ROK family protein (SAUSA300_0316), Staphylococcus aureus

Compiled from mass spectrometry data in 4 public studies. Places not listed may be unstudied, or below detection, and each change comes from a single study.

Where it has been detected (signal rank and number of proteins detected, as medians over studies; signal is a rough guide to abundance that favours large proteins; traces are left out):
cultured cells | #870 of 1600 (2 studies, 620 to 1100)

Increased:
cells of Staphylococcus aureus USA300 LAC grown in TSB; 6 h vs 3 h of growth: 5.4× (n=4)
cells of Staphylococcus aureus USA300 LAC grown in TSB; 16 h vs 3 h of growth: 5.7× (n=4)
Staphylococcus aureus JE2 (MRSA) cultures grown on agar; growth in milk vs growth on BHI: 4.2× (n=5)
Staphylococcus aureus JE2 (MRSA) cultures grown on agar; growth in milk vs growth on bovine serum: 5.3× (n=5)

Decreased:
Staphylococcus aureus USA300 Lac (JE2) cells; 6 µM L15 (5 h) vs DMSO: 1.9× (n=4)